# I79_000779, T-complex protein 1 subunit theta, Cricetulus griseus

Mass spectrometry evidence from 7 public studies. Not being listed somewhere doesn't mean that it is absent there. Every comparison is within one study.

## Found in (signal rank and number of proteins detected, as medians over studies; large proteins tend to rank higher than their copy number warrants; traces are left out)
CHO-K1GS cells  no. 220 of 4700 (1 study)
CHO-K1 cells  no. 180 of 3000 (5 studies, 110 to 320)
V79 cells  no. 640 of 2200 (1 study)

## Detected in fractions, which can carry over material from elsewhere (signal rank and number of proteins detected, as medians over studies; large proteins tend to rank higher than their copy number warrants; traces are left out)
CHO cells, subcellular fractions pooled  no. 190 of 4600 (1 study)

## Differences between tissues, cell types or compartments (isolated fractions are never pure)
small extracellular vesicles vs soluble host cell protein, late death phase, in Cricetulus griseus CHO-K1 cells: quantified only in EV late death (n=2)